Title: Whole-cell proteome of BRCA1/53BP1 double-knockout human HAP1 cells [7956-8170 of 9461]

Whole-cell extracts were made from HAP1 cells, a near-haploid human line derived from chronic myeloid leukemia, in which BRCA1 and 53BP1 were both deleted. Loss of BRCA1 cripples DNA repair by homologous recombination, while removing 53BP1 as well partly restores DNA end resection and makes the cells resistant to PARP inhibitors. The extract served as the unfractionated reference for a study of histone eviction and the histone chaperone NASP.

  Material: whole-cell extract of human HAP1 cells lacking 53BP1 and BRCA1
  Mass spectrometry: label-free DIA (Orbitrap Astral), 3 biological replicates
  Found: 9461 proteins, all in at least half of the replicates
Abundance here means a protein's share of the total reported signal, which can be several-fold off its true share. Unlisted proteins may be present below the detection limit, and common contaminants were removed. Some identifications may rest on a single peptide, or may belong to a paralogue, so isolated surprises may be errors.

rank	gene	description	amount (ppm)
7956	ADCY7	Adenylate cyclase type 7	1.2
7957	CASTOR1	Cytosolic arginine sensor for mTORC1 subunit 1	1.2
7958	GPC1	Glypican-1	1.2
7959	DACH2	Dachshund homolog 2	1.2
7960	SLC25A51/SLC25A52	Mitochondrial nicotinamide adenine dinucleotide transporter SLC25A51	1.2
7961	OTUD3	OTU domain-containing protein 3	1.2
7962	DNAJA4	DnaJ homolog subfamily A member 4	1.2
7963	ANKS6	Ankyrin repeat and SAM domain-containing protein 6	1.2
7964	PLD5	Inactive phospholipase D5	1.2
7965	COX10	Protoheme IX farnesyltransferase, mitochondrial	1.2
7966	GPANK1	G patch domain and ankyrin repeat-containing protein 1	1.2
7967	CES3	Carboxylesterase 3	1.2
7968	CD82	CD82 antigen	1.2
7969	ZMYM6	Zinc finger MYM-type protein 6	1.2
7970	CCDC14	Coiled-coil domain-containing protein 14	1.2
7971	AEN	Apoptosis-enhancing nuclease	1.2
7972	MTUS1	Microtubule-associated tumor suppressor 1	1.2
7973	SZT2	KICSTOR complex protein SZT2	1.2
7974	DPY19L4	Probable C-mannosyltransferase DPY19L4	1.2
7975	ZBTB2	Zinc finger and BTB domain-containing protein 2	1.2
7976	HOXC13	Homeobox protein Hox-C13	1.2
7977	FAM171A2	Protein FAM171A2	1.2
7978	GTPBP2	GTP-binding protein 2	1.2
7979	ERVK-25/ERVK-6/ERVK-8	Endogenous retrovirus group K member 25 Env polyprotein	1.2
7980	IPP	Actin-binding protein IPP	1.2
7981	RAB42	Ras-related protein Rab-42	1.2
7982	ING4	Inhibitor of growth protein 4	1.2
7983	KHNYN	Protein KHNYN	1.2
7984	E2F7	Transcription factor E2F7	1.2
7985	TNFAIP1	BTB/POZ domain-containing adapter for CUL3-mediated RhoA degradation protein 2	1.2
7986	FOXF2	Forkhead box protein F2	1.2
7987	ZSCAN29	Zinc finger and SCAN domain-containing protein 29	1.2
7988	SPICE1	Spindle and centriole-associated protein 1	1.2
7989	MFSD9	Major facilitator superfamily domain-containing protein 9	1.2
7990	PPP1R16A	Protein phosphatase 1 regulatory subunit 16A	1.2
7991	RIMS4	Regulating synaptic membrane exocytosis protein 4	1.2
7992	TNFSF9	Tumor necrosis factor ligand superfamily member 9	1.2
7993	RAD54L	DNA repair and recombination protein RAD54-like	1.2
7994	LAPTM4A	Lysosomal-associated transmembrane protein 4A	1.2
7995	MYO18B	Unconventional myosin-XVIIIb	1.2
7996	SOX6	Transcription factor SOX-6	1.2
7997	SLC19A2	Thiamine transporter 1	1.2
7998	IBTK	Inhibitor of Bruton tyrosine kinase	1.2
7999	PLTP	Phospholipid transfer protein	1.2
8000	LNX2	Ligand of Numb protein X 2	1.2
8001	GMIP	GEM-interacting protein	1.2
8002	CENPS	Centromere protein S	1.2
8003	BRAF	Serine/threonine-protein kinase B-raf	1.2
8004	CEP70	Centrosomal protein of 70 kDa	1.2
8005	FOXO3/FOXO3B	Forkhead box protein O3	1.1
8006	SGSM3	Small G protein signaling modulator 3	1.1
8007	RCHY1	RING finger and CHY zinc finger domain-containing protein 1	1.1
8008	TTC3	E3 ubiquitin-protein ligase TTC3	1.1
8009	TM7SF3	Transmembrane 7 superfamily member 3	1.1
8010	RNF121/RNF175	E3 ubiquitin ligase RNF121	1.1
8011	HERC6	Probable E3 ubiquitin-protein ligase HERC6	1.1
8012	WHAMM	WASP homolog-associated protein with actin, membranes and microtubules	1.1
8013	FAM110B	Protein FAM110B	1.1
8014	ZNF646	Zinc finger protein 646	1.1
8015	SHARPIN	Sharpin	1.1
8016	UTF1	Undifferentiated embryonic cell transcription factor 1	1.1
8017	SFN	14-3-3 protein sigma	1.1
8018	JRKL	Jerky protein homolog-like	1.1
8019	AIG1	Androgen-induced gene 1 protein	1.1
8020	SNRNP35	U11/U12 small nuclear ribonucleoprotein 35 kDa protein	1.1
8021	ANKRD10	Ankyrin repeat domain-containing protein 10	1.1
8022	NCCRP1	F-box only protein 50	1.1
8023	MAGEH1	Melanoma-associated antigen H1	1.1
8024	ADGRA3	Adhesion G protein-coupled receptor A3	1.1
8025	FILIP1	Filamin-A-interacting protein 1	1.1
8026	SLC52A2	Solute carrier family 52, riboflavin transporter, member 2	1.1
8027	TUB	Tubby protein homolog	1.1
8028	NMU	Neuromedin-U	1.1
8029	PCTP	Phosphatidylcholine transfer protein	1.1
8030	MEIS3	Homeobox protein Meis3	1.1
8031	ZNF710	Zinc finger protein 710	1.1
8032	ZEB1	Zinc finger E-box-binding homeobox 1	1.1
8033	CYTH2	Cytohesin-2	1.1
8034	TAB3	TGF-beta-activated kinase 1 and MAP3K7-binding protein 3	1.1
8035	PARD6A	Partitioning defective 6 homolog alpha	1.1
8036	POLK	DNA polymerase kappa	1.1
8037	TPCN2	Two pore channel protein 2	1.1
8038	TRIM16	Tripartite motif-containing protein 16	1.1
8039	DPH3	Diphthamide biosynthesis protein 3	1.1
8040	CHST10	Carbohydrate sulfotransferase 10	1.1
8041	AZGP1	Zinc-alpha-2-glycoprotein	1.1
8042	FBXO31	F-box only protein 31	1.1
8043	ZBTB12	Zinc finger and BTB domain-containing protein 12	1.1
8044	ADARB1	Double-stranded RNA-specific editase 1	1.1
8045	ESAM	Endothelial cell-selective adhesion molecule	1.1
8046	AHNAK2	Protein AHNAK2	1.1
8047	LRRC34	Leucine-rich repeat-containing protein 34	1.1
8048	ZBTB18	Zinc finger and BTB domain-containing protein 18	1.1
8049	TESC	Calcineurin B homologous protein 3	1.1
8050	SLFN5	Schlafen family member 5	1.1
8051	MFSD14A	Hippocampus abundant transcript 1 protein	1.1
8052	LSM10	U7 snRNA-associated Sm-like protein LSm10	1.1
8053	IP6K2	Inositol hexakisphosphate kinase 2	1.1
8054	RAB36	Ras-related protein Rab-36	1.1
8055	ARVCF	Splicing regulator ARVCF	1.1
8056	HYCC2	Hyccin 2	1.1
8057	BAHD1	Bromo adjacent homology domain-containing 1 protein	1.1
8058	DGKD	Diacylglycerol kinase delta	1.1
8059	ITGB4	Integrin beta-4	1.1
8060	HSD11B2	11-beta-hydroxysteroid dehydrogenase type 2	1.1
8061	SLC25A35	Solute carrier family 25 member 35	1.1
8062	SOX4	Transcription factor SOX-4	1.1
8063	BTN3A3	Butyrophilin subfamily 3 member A3	1.1
8064	ITGA1	Integrin alpha-1	1.1
8065	TTLL4	Tubulin monoglutamylase TTLL4	1.1
8066	C1QL4	Complement C1q-like protein 4	1.1
8067	CFAP410	Cilia- and flagella-associated protein 410	1.1
8068	SOWAHC	Ankyrin repeat domain-containing protein SOWAHC	1.1
8069	CBLB	E3 ubiquitin-protein ligase CBL-B	1.1
8070	RAB40C	Ras-related protein Rab-40C	1.1
8071	ZNF507	Zinc finger protein 507	1.1
8072	PHYKPL	5-phosphohydroxy-L-lysine phospho-lyase	1.1
8073	ERICH1	Glutamate-rich protein 1	1.1
8074	ZNF767P	Protein ZNF767	1.1
8075	ENOX2/ENOX1	Ecto-NOX disulfide-thiol exchanger 2	1.1
8076	NR1D2	Nuclear receptor subfamily 1 group D member 2	1
8077	ZMYND19	Zinc finger MYND domain-containing protein 19	1
8078	ANKRD49	Ankyrin repeat domain-containing protein 49	1
8079	ACVR1B	Activin receptor type-1B	1
8080	LRCH4	Leucine-rich repeat and calponin homology domain-containing protein 4	1
8081	TPRXL	Tetra-peptide repeat homeobox-like protein	1
8082	ANKRD44	Serine/threonine-protein phosphatase 6 regulatory ankyrin repeat subunit B	1
8083	NDRG4	Protein NDRG4	1
8084	CNTRL	Centriolin	1
8085	VCPKMT	Protein N-lysine methyltransferase METTL21D	1
8086	NAPB	Beta-soluble NSF attachment protein	1
8087	ZDHHC2	Palmitoyltransferase ZDHHC2	1
8088	SYT10	Synaptotagmin-10	1
8089	INTU	Protein inturned	1
8090	SYNE3	Nesprin-3	1
8091	GABARAPL1	Gamma-aminobutyric acid receptor-associated protein-like 1	1
8092	HERC3	Probable E3 ubiquitin-protein ligase HERC3	1
8093	RUFY3	Protein RUFY3	1
8094	ATP5PF	ATP synthase peripheral stalk subunit F6, mitochondrial	1
8095	BLZF1	Golgin-45	1
8096	DXO	Decapping and exoribonuclease protein	1
8097	CHCHD7	Coiled-coil-helix-coiled-coil-helix domain-containing protein 7	1
8098	FAM89A	Protein FAM89A	1
8099	TEPSIN	AP-4 complex accessory subunit Tepsin	1
8100	TNRC6C	Trinucleotide repeat-containing gene 6C protein	1
8101	SETD5	Histone-lysine N-methyltransferase SETD5	1
8102	DENND3	DENN domain-containing protein 3	1
8103	GGNBP2	Gametogenetin-binding protein 2	1
8104	NFKBIE	NF-kappa-B inhibitor epsilon	1
8105	FAM200A	Protein FAM200A	1
8106	ELOVL5	Very long chain fatty acid elongase 5	1
8107	BCL11A	BCL11 transcription factor A	1
8108	PGPEP1	Pyroglutamyl-peptidase 1	1
8109	BBS1	BBSome complex member BBS1	1
8110	PTRHD1	Putative peptidyl-tRNA hydrolase PTRHD1	1
8111	RNF111	E3 ubiquitin-protein ligase Arkadia	1
8112	MAN2A2	Alpha-mannosidase 2x	1
8113	PCSK6	Proprotein convertase subtilisin/kexin type 6	1
8114	IL27RA	Interleukin-27 receptor subunit alpha	1
8115	ST3GAL2	CMP-N-acetylneuraminate-beta-galactosamide-alpha-2,3-sialyltransferase 2	1
8116	HEG1	Protein HEG homolog 1	1
8117	PIAS3	E3 SUMO-protein ligase PIAS3	1
8118	SNX13	Sorting nexin-13	1
8119	KPTN	KICSTOR complex protein kaptin	1
8120	ZNF407	Zinc finger protein 407	1
8121	ZNF703/ZNF503	Zinc finger protein 703	1
8122	BARD1	BRCA1-associated RING domain protein 1	1
8123	SPPL2A	Signal peptide peptidase-like 2A	0.99
8124	SERINC3	Serine incorporator 3	0.99
8125	TMEM39B	Transmembrane protein 39B	0.99
8126	UBL3	Ubiquitin-like protein 3	0.99
8127	MORC4	MORC family CW-type zinc finger protein 4	0.98
8128	PCNX3	Pecanex-like protein 3	0.98
8129	ARFRP1	ADP-ribosylation factor-related protein 1	0.98
8130	SERAC1	Protein SERAC1	0.98
8131	SHROOM4	Protein Shroom4	0.98
8132	SREBF1	Sterol regulatory element-binding protein 1	0.98
8133	AASDH	Beta-alanine-activating enzyme	0.98
8134	HYLS1	Centriolar and ciliogenesis-associated protein HYLS1	0.98
8135	PRR15	Proline-rich protein 15	0.98
8136	ALX1	ALX homeobox protein 1	0.97
8137	FZD6	Frizzled-6	0.97
8138	MSRB3	Methionine-R-sulfoxide reductase B3	0.97
8139	ADIPOR1	Adiponectin receptor protein 1	0.97
8140	CNNM2	Metal transporter CNNM2	0.97
8141	ADAT2	tRNA-specific adenosine deaminase 2	0.97
8142	BMPR1A	Bone morphogenetic protein receptor type-1A	0.97
8143	CCDC125	Coiled-coil domain-containing protein 125	0.97
8144	FGFR2	Fibroblast growth factor receptor 2	0.97
8145	DLGAP1	Disks large-associated protein 1	0.97
8146	MBP	Myelin basic protein	0.96
8147	EID2	EP300-interacting inhibitor of differentiation 2	0.96
8148	RNF145	RING finger protein 145	0.96
8149	PER1	Period circadian protein homolog 1	0.96
8150	ZNF16	Zinc finger protein 16	0.96
8151	ABITRAM	Protein Abitram	0.96
8152	KANSL2	KAT8 regulatory NSL complex subunit 2	0.96
8153	ZBTB5	Zinc finger and BTB domain-containing protein 5	0.96
8154	ZNF184	Zinc finger protein 184	0.96
8155	SPSB2	SPRY domain-containing SOCS box protein 2	0.95
8156	ZNF317	Zinc finger protein 317	0.95
8157	ZC3H6	Zinc finger CCCH domain-containing protein 6	0.95
8158	BLOC1S1	Biogenesis of lysosome-related organelles complex 1 subunit 1	0.95
8159	ZBTB7A	Zinc finger and BTB domain-containing protein 7A	0.94
8160	BTBD10	BTB/POZ domain-containing protein 10	0.94
8161	RAB33A	Ras-related protein Rab-33A	0.94
8162	TDG	G/T mismatch-specific thymine DNA glycosylase	0.94
8163	STAMBPL1	AMSH-like protease	0.94
8164	PRDM16	Histone-lysine N-methyltransferase PRDM16	0.94
8165	ZBTB1	Zinc finger and BTB domain-containing protein 1	0.94
8166	GALNT13	Polypeptide N-acetylgalactosaminyltransferase 13	0.93
8167	TFPT	TCF3 fusion partner	0.93
8168	DUS4L	tRNA-dihydrouridine(20a/20b) synthase [NAD(P)+]-like	0.93
8169	MOSPD3	Motile sperm domain-containing protein 3	0.93
8170	ULBP3	UL16-binding protein 3	0.93